Bacteroides thetaiotaomicron fmt (Methionyl-tRNA formyltransferase) [Q8A0S6]

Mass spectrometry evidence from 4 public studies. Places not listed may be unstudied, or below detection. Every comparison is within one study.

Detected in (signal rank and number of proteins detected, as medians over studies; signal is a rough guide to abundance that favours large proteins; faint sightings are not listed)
- cultured cells (Bacteroides thetaiotaomicron with Agathobacter rectalis)	no. 680 of 2000 (1 study)
- cultured cells	no. 760 of 1900 (4 studies, 600 to 1100)

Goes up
- BT1221 (G6PDH) deletion vs wild type, in whole cells of Bacteroides thetaiotaomicron VPI-5482: 1.8x (n=6)